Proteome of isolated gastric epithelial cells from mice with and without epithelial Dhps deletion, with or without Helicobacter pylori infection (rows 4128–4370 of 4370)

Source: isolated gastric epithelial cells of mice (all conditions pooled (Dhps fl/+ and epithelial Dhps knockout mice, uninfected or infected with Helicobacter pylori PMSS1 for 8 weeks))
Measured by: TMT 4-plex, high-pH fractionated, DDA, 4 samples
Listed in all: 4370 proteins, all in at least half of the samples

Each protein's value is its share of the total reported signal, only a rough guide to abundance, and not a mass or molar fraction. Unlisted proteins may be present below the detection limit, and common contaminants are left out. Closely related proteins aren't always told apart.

| symbol | description | share (ppm) |
| --- | --- | --- |
| Zdhhc3 | Palmitoyltransferase ZDHHC3 | 1.4 |
| Bcas2 | Pre-mRNA-splicing factor SPF27 | 1.4 |
| Als2 | Alsin | 1.4 |
| Stub1 | E3 ubiquitin-protein ligase CHIP | 1.4 |
| Bag3 | BAG family molecular chaperone regulator 3 | 1.4 |
| Itih5 | Inter-alpha-trypsin inhibitor heavy chain H5 | 1.4 |
| Adck5 | Uncharacterized aarF domain-containing protein kinase 5 | 1.4 |
| Tut7 | Terminal uridylyltransferase 7 | 1.4 |
| Gmppb | Mannose-1-phosphate guanylyltransferase catalytic subunit beta | 1.4 |
| Mcf2l | Guanine nucleotide exchange factor DBS | 1.3 |
| Fgfr1op2 | FGFR1 oncogene partner 2 homolog | 1.3 |
| Camk1 | Calcium/calmodulin-dependent protein kinase type 1 | 1.3 |
| Il33 | Interleukin-33 | 1.3 |
| Exoc6b | Exocyst complex component 6B | 1.3 |
| Oga | Protein O-GlcNAcase | 1.3 |
| Sdc4 | Syndecan-4 | 1.3 |
| Snx33 | Sorting nexin-33 | 1.3 |
| Prelp | Prolargin | 1.3 |
| Pard3 | Partitioning defective 3 homolog | 1.3 |
| Tubg1 | Tubulin gamma-1 chain | 1.3 |
| Pex5 | Peroxisomal targeting signal 1 receptor | 1.3 |
| Gtf3c2 | General transcription factor 3C polypeptide 2 | 1.3 |
| Kat8 | Histone acetyltransferase KAT8 | 1.3 |
| Srek1 | Splicing regulatory glutamine/lysine-rich protein 1 | 1.3 |
| Vma22 | Vacuolar ATPase assembly protein VMA22 | 1.3 |
| Habp2 | Factor VII-activating protease | 1.3 |
| Prelid2 | PRELI domain-containing protein 2 | 1.3 |
| Focad | Focadhesin | 1.3 |
| Ehbp1l1 | EH domain-binding protein 1-like protein 1 | 1.3 |
| Stk3 | Serine/threonine-protein kinase 3 | 1.3 |
| Ttc7a | Tetratricopeptide repeat protein 7A | 1.3 |
| Csnk1g1 | Casein kinase I isoform gamma-1 | 1.3 |
| Fibp | Acidic fibroblast growth factor intracellular-binding protein | 1.3 |
| Cdc27 | Cell division cycle protein 27 homolog | 1.2 |
| Dnajb4 | DnaJ homolog subfamily B member 4 | 1.2 |
| Xdh | Xanthine dehydrogenase/oxidase | 1.2 |
| Alg14 | UDP-N-acetylglucosamine transferase subunit ALG14 | 1.2 |
| Llgl1 | Lethal(2) giant larvae protein homolog 1 | 1.2 |
| Prkcz | Protein kinase C zeta type | 1.2 |
| Alkbh7 | Alpha-ketoglutarate-dependent dioxygenase alkB homolog 7, mitochondrial | 1.2 |
| Pde2a | cGMP-dependent 3',5'-cyclic phosphodiesterase | 1.2 |
| Muc4 | Mucin-4 | 1.2 |
| Hdac10 | Polyamine deacetylase HDAC10 | 1.2 |
| Adam28 | Disintegrin and metalloproteinase domain-containing protein 28 | 1.2 |
| Lrrc8a | Volume-regulated anion channel subunit LRRC8A | 1.2 |
| Arhgap35 | Rho GTPase-activating protein 35 | 1.1 |
| Nol10 | Nucleolar protein 10 | 1.1 |
| Mpv17l2 | Mpv17-like protein 2 | 1.1 |
| Ndst1 | Bifunctional heparan sulfate N-deacetylase/N-sulfotransferase 1 | 1.1 |
| Znf622 | Cytoplasmic 60S subunit biogenesis factor ZNF622 | 1.1 |
| Pacs1 | Phosphofurin acidic cluster sorting protein 1 | 1.1 |
| Sun2 | SUN domain-containing protein 2 | 1.1 |
| Ampd3 | AMP deaminase 3 | 1.1 |
| Heatr6 | HEAT repeat-containing protein 6 | 1.1 |
| Akap10 | A-kinase anchor protein 10, mitochondrial | 1.1 |
| Cckar | Cholecystokinin receptor type A | 1.1 |
| Syk | Tyrosine-protein kinase SYK | 1.1 |
| Mocs3 | Adenylyltransferase and sulfurtransferase MOCS3 | 1.1 |
| Dnajc9 | DnaJ homolog subfamily C member 9 | 1.1 |
| Lrrfip2 | Leucine-rich repeat flightless-interacting protein 2 | 1.1 |
| Ubp1 | Upstream-binding protein 1 | 1 |
| Dcaf1 | DDB1- and CUL4-associated factor 1 | 1 |
| Cyp2c40 | Cytochrome P450 2C40 | 1 |
| Arl5a | ADP-ribosylation factor-like protein 5A | 1 |
| Capn7 | Calpain-7 | 1 |
| Prmt3 | Protein arginine N-methyltransferase 3 | 1 |
| Grwd1 | Glutamate-rich WD repeat-containing protein 1 | 1 |
| Ndufaf6 | NADH dehydrogenase (ubiquinone) complex I, assembly factor 6 | 1 |
| Apex1 | DNA repair nuclease/redox regulator APEX1 | 1 |
| Dhdds | Dehydrodolichyl diphosphate synthase complex subunit Dhdds | 1 |
| Pard6b | Partitioning defective 6 homolog beta | 0.98 |
| Slc31a1 | High affinity copper uptake protein 1 | 0.98 |
| Mov10 | Putative helicase MOV-10 | 0.97 |
| Tmem161a | Transmembrane protein 161A | 0.97 |
| Mrps33 | Small ribosomal subunit protein mS33 | 0.96 |
| Pold3 | DNA polymerase delta subunit 3 | 0.95 |
| Jak1 | Tyrosine-protein kinase JAK1 | 0.95 |
| Slc35f6 | Solute carrier family 35 member F6 | 0.95 |
| Ppp6r1 | Serine/threonine-protein phosphatase 6 regulatory subunit 1 | 0.93 |
| Snx17 | Sorting nexin-17 | 0.93 |
| Exoc6 | Exocyst complex component 6 | 0.93 |
| Znf148 | Zinc finger protein 148 | 0.92 |
| Hycc1 | Hyccin | 0.91 |
| Rbm34 | RNA-binding protein 34 | 0.88 |
| Thoc6 | THO complex subunit 6 homolog | 0.88 |
| Apoh | Beta-2-glycoprotein 1 | 0.87 |
| Ciao1 | Probable cytosolic iron-sulfur protein assembly protein CIAO1 | 0.87 |
| Ces1c | Carboxylesterase 1C | 0.87 |
| Colgalt1 | Procollagen galactosyltransferase 1 | 0.87 |
| Esrra | Steroid hormone receptor ERR1 | 0.86 |
| Dock5 | Dedicator of cytokinesis protein 5 | 0.86 |
| Cttnbp2nl | CTTNBP2 N-terminal-like protein | 0.86 |
| Rbm5 | RNA-binding protein 5 | 0.85 |
| Cdc40 | Pre-mRNA-processing factor 17 | 0.85 |
| Rassf6 | Ras association domain-containing protein 6 | 0.84 |
| C9 | Complement component C9 | 0.84 |
| Tpk1 | Thiamine pyrophosphokinase 1 | 0.82 |
| Mre11 | Double-strand break repair protein MRE11 | 0.82 |
| Mttp | Microsomal triglyceride transfer protein large subunit | 0.82 |
| Smim8 | Small integral membrane protein 8 | 0.82 |
| Ctnnal1 | Alpha-catulin | 0.81 |
| Slc12a9 | Solute carrier family 12 member 9 | 0.81 |
| Ddx54 | ATP-dependent RNA helicase DDX54 | 0.8 |
| Parp14 | Protein mono-ADP-ribosyltransferase PARP14 | 0.8 |
| Mief2 | Mitochondrial dynamics protein MID49 | 0.8 |
| Zmym3 | Zinc finger MYM-type protein 3 | 0.77 |
| Rbm19 | Probable RNA-binding protein 19 | 0.76 |
| Rnaseh2a | Ribonuclease H2 subunit A | 0.75 |
| Inpp5f | Phosphatidylinositide phosphatase SAC2 | 0.75 |
| Lrch4 | Leucine-rich repeat and calponin homology domain-containing protein 4 | 0.74 |
| Pnpla8 | Calcium-independent phospholipase A2-gamma | 0.72 |
| Ctdsp1 | Carboxy-terminal domain RNA polymerase II polypeptide A small phosphatase 1 | 0.72 |
| Rab32 | Ras-related protein Rab-32 | 0.71 |
| Slc38a2 | Sodium-coupled neutral amino acid symporter 2 | 0.71 |
| Taf12 | Transcription initiation factor TFIID subunit 12 | 0.71 |
| Tfe3 | Transcription factor E3 | 0.71 |
| Entpd4 | Ectonucleoside triphosphate diphosphohydrolase 4 | 0.7 |
| Abhd5 | 1-acylglycerol-3-phosphate O-acyltransferase ABHD5 | 0.68 |
| Ctnna2 | Catenin alpha-2 | 0.68 |
| Vcpip1 | Deubiquitinating protein VCPIP1 | 0.68 |
| Bin3 | Bridging integrator 3 | 0.67 |
| Elac2 | Zinc phosphodiesterase ELAC protein 2 | 0.67 |
| Ncdn | Neurochondrin | 0.66 |
| Phf14 | PHD finger protein 14 | 0.65 |
| Camsap3 | Calmodulin-regulated spectrin-associated protein 3 | 0.65 |
| Npc1 | NPC intracellular cholesterol transporter 1 | 0.65 |
| Wasl | Actin nucleation-promoting factor WASL | 0.65 |
| Khnyn | Protein KHNYN | 0.64 |
| Gtf2e1 | General transcription factor IIE subunit 1 | 0.64 |
| Cnot7 | CCR4-NOT transcription complex subunit 7 | 0.64 |
| Ebag9 | Receptor-binding cancer antigen expressed on SiSo cells | 0.64 |
| Nrbp2 | Nuclear receptor-binding protein 2 | 0.63 |
| Dnajc21 | DnaJ homolog subfamily C member 21 | 0.62 |
| Asap1 | Arf-GAP with SH3 domain, ANK repeat and PH domain-containing protein 1 | 0.62 |
| Pex6 | Peroxisomal ATPase PEX6 | 0.6 |
| Ubr3 | E3 ubiquitin-protein ligase UBR3 | 0.6 |
| Nop16 | Nucleolar protein 16 | 0.59 |
| Cdk6 | Cyclin-dependent kinase 6 | 0.58 |
| Arf2 | ADP-ribosylation factor 2 | 0.58 |
| Tor4a | Torsin-4A | 0.58 |
| Heatr3 | HEAT repeat-containing protein 3 | 0.58 |
| Slc7a1 | High affinity cationic amino acid transporter 1 | 0.58 |
| Armh3 | Armadillo-like helical domain-containing protein 3 | 0.58 |
| Specc1 | Cytospin-B | 0.58 |
| Cds1 | Phosphatidate cytidylyltransferase 1 | 0.57 |
| Commd5 | COMM domain-containing protein 5 | 0.56 |
| Idnk | Probable gluconokinase | 0.56 |
| Nck1 | SH2/SH3 adapter protein Nck1 | 0.56 |
| Golt1b | Vesicle transport protein GOT1B | 0.55 |
| Aktip | AKT-interacting protein | 0.54 |
| Dip2a | Disco-interacting protein 2 homolog A | 0.54 |
| Rwdd1 | RWD domain-containing protein 1 | 0.54 |
| Lgals12 | Galectin-12 | 0.53 |
| Apob | Apolipoprotein B-100 | 0.53 |
| Ercc2 | General transcription and DNA repair factor IIH helicase subunit XPD | 0.52 |
| Alas1 | 5-aminolevulinate synthase, non-specific, mitochondrial | 0.52 |
| Eif2ak3 | Eukaryotic translation initiation factor 2-alpha kinase 3 | 0.51 |
| Minpp1 | Multiple inositol polyphosphate phosphatase 1 | 0.51 |
| Ddx24 | ATP-dependent RNA helicase DDX24 | 0.51 |
| Psmd10 | 26S proteasome non-ATPase regulatory subunit 10 | 0.51 |
| Vav2 | Guanine nucleotide exchange factor VAV2 | 0.5 |
| Smim15 | Small integral membrane protein 15 | 0.5 |
| Atg9a | Autophagy-related protein 9A | 0.5 |
| Ccpg1 | Cell cycle progression protein 1 | 0.5 |
| Slc44a3 | Choline transporter-like protein 3 | 0.48 |
| Pde5a | cGMP-specific 3',5'-cyclic phosphodiesterase | 0.48 |
| Uox | Uricase | 0.47 |
| Slc25a19 | Mitochondrial thiamine pyrophosphate carrier | 0.47 |
| Ppp1r37 | Protein phosphatase 1 regulatory subunit 37 | 0.47 |
| Zfand1 | AN1-type zinc finger protein 1 | 0.47 |
| Fbxo4 | F-box only protein 4 | 0.47 |
| Sdsl | Serine dehydratase-like | 0.47 |
| Btrc | F-box/WD repeat-containing protein 1A | 0.45 |
| Ptpn12 | Tyrosine-protein phosphatase non-receptor type 12 | 0.45 |
| Iqsec1 | IQ motif and SEC7 domain-containing protein 1 | 0.45 |
| Tp53bp1 | TP53-binding protein 1 | 0.44 |
| Tmem59 | Transmembrane protein 59 | 0.43 |
| Ppp1r10 | Serine/threonine-protein phosphatase 1 regulatory subunit 10 | 0.42 |
| Rnf149 | E3 ubiquitin-protein ligase RNF149 | 0.41 |
| Herpud1 | Homocysteine-responsive endoplasmic reticulum-resident ubiquitin-like domain member 1 protein | 0.41 |
| Nop9 | Nucleolar protein 9 | 0.4 |
| Epb41l4a | Band 4.1-like protein 4A | 0.4 |
| Tgfbrap1 | Transforming growth factor-beta receptor-associated protein 1 | 0.4 |
| Hspa12b | Heat shock 70 kDa protein 12B | 0.38 |
| Mettl15 | 12S rRNA N(4)-cytidine methyltransferase METTL15 | 0.38 |
| Rnf40 | E3 ubiquitin-protein ligase BRE1B | 0.38 |
| Ric8a | Chaperone Ric-8A | 0.38 |
| Anapc5 | Anaphase-promoting complex subunit 5 | 0.38 |
| Fmo2 | Dimethylaniline monooxygenase [N-oxide-forming] 2 | 0.37 |
| Mtres1 | Mitochondrial transcription rescue factor 1 | 0.36 |
| Pan2 | PAN2-PAN3 deadenylation complex catalytic subunit Pan2 | 0.36 |
| Med27 | Mediator of RNA polymerase II transcription subunit 27 | 0.36 |
| Msto1 | Protein misato homolog 1 | 0.36 |
| Htatsf1 | 17S U2 SnRNP complex component HTATSF1 | 0.34 |
| Col14a1 | Collagen alpha-1(XIV) chain | 0.34 |
| Prim1 | DNA primase small subunit | 0.33 |
| Cst3 | Cystatin-C | 0.32 |
| Dab2ip | Disabled homolog 2-interacting protein | 0.32 |
| Slc4a7 | Sodium bicarbonate cotransporter 3 | 0.31 |
| Elp4 | Elongator complex protein 4 | 0.31 |
| Ngef | Ephexin-1 | 0.3 |
| Gnptab | N-acetylglucosamine-1-phosphotransferase subunits alpha/beta | 0.3 |
| Cars2 | Probable cysteine--tRNA ligase, mitochondrial | 0.29 |
| Fmnl2 | Formin-like protein 2 | 0.28 |
| Ppwd1 | Peptidylprolyl isomerase domain and WD repeat-containing protein 1 | 0.28 |
| Larp7 | La-related protein 7 | 0.27 |
| Smg6 | Telomerase-binding protein EST1A | 0.27 |
| Mtarc1 | Mitochondrial amidoxime-reducing component 1 | 0.27 |
| Gpr89 | Golgi pH regulator | 0.25 |
| Cdc123 | Translation initiation factor eIF2 assembly protein | 0.24 |
| Vav1 | Proto-oncogene vav | 0.24 |
| Ptgs1 | Prostaglandin G/H synthase 1 | 0.24 |
| Sdf2 | Stromal cell-derived factor 2 | 0.24 |
| Stx19 | Syntaxin-19 | 0.23 |
| Ppfibp1 | Liprin-beta-1 | 0.22 |
| Als2cl | ALS2 C-terminal-like protein | 0.22 |
| Rchy1 | RING finger and CHY zinc finger domain-containing protein 1 | 0.22 |
| Chlsn | Cholesin | 0.21 |
| Aqp5 | Aquaporin-5 | 0.21 |
| Usp6nl | USP6 N-terminal-like protein | 0.21 |
| Ercc3 | General transcription and DNA repair factor IIH helicase/translocase subunit XPB | 0.21 |
| Bmal1 | Basic helix-loop-helix ARNT-like protein 1 | 0.19 |
| Cyp2d26 | Cytochrome P450 2D26 | 0.19 |
| Pbxip1 | Pre-B-cell leukemia transcription factor-interacting protein 1 | 0.19 |
| Eif1 | Eukaryotic translation initiation factor 1 | 0.19 |
| Gaa | Lysosomal alpha-glucosidase | 0.19 |
| Smn1 | Survival motor neuron protein | 0.19 |
| Arg1 | Arginase-1 | 0.18 |
| Kiaa2013 | Uncharacterized protein KIAA2013 | 0.18 |
| Ano6 | Anoctamin-6 | 0.18 |
| Ap4e1 | AP-4 complex subunit epsilon-1 | 0.18 |
| Prorp | Mitochondrial ribonuclease P catalytic subunit | 0.17 |
| Rtf1 | RNA polymerase-associated protein RTF1 homolog | 0.16 |
| Rap1gap | Rap1 GTPase-activating protein 1 | 0.16 |
| Phip | PH-interacting protein | 0.15 |
| Mon1a | Vacuolar fusion protein MON1 homolog A | 0.14 |
| Mon1b | Vacuolar fusion protein MON1 homolog B | 0.13 |
| Lrch3 | DISP complex protein LRCH3 | 0.13 |
| Pxk | PX domain-containing protein kinase-like protein | 0.12 |
| Ccnl2 | Cyclin-L2 | 0.12 |
| Smug1 | Single-strand selective monofunctional uracil DNA glycosylase | 0.12 |
| Mcts2 | Malignant T-cell-amplified sequence 2 | 0.098 |
| Aldh7a1 | Alpha-aminoadipic semialdehyde dehydrogenase | 0.097 |